== Bis(5'-nucleosyl)-tetraphosphatase [symmetrical] (apaH) in Escherichia coli ==

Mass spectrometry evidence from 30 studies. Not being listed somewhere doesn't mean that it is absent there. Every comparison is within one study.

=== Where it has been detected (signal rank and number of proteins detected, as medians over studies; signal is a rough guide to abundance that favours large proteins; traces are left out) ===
- biofilm; no. 1100 of 2400 (1 study)
- cultured cells (Escherichia coli with Escherichia virus T7); no. 1200 of 2700 (1 study)
- cultured cells (Escherichia coli with Escherichia phage hildybeyeler); no. 1300 of 2400 (1 study)
- cultured cells; no. 1300 of 2100 (24 studies, middle half 1100 to 1400)

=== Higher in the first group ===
- Escherichia coli K-12 cells growing in LB; 90 min outgrowth vs stationary phase (0 min): 2-fold (n=2)

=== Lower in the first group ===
- Escherichia coli ATCC 25922 grown to early stationary phase in Mueller-Hinton broth; nitroxoline-resistant mutant M1 vs wild type: 1.8-fold (n=4)
- soluble fraction of E. coli delta metC cells grown in minimal medium to stationary phase; Resc4 expression vs natural metC expression: 1.6-fold (n=3)

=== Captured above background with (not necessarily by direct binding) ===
- pull-downs from Escherichia coli MG1655 lysate with immobilized DXPS-ABP 1 adducts; DXPS-ABP 1 adduct pull-down vs biotin control: 2.1-fold (n=3, technical repeats)